Arabidopsis thaliana C7A10.270 – UDP-N-acetylmuramoyl-L-alanyl-D-glutamate-2, 6-diaminopimelate ligase

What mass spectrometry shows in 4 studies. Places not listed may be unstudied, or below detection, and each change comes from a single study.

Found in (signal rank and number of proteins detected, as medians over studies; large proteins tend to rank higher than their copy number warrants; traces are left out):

• whole plant  no. 2300 of 10000 (1 study)
• mature pollen  no. 1500 of 3700 (1 study)
• seedling  no. 4500 of 6800 (1 study)

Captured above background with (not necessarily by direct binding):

• anti-GFP pull-downs from nuclear extracts of induced inflorescences of Arabidopsis thaliana pSPL:SPL-GFP pAP1:AP1-GR ap1 cal plants at 9 days after induction vs nuclear extracts of induced inflorescences of Arabidopsis thaliana pSPL:SPL-GFP pAP1:AP1-GR ap1 cal plants at 9 days after induction; SPL-GFP anti-GFP pull-down vs input: 4.5-fold (n=4)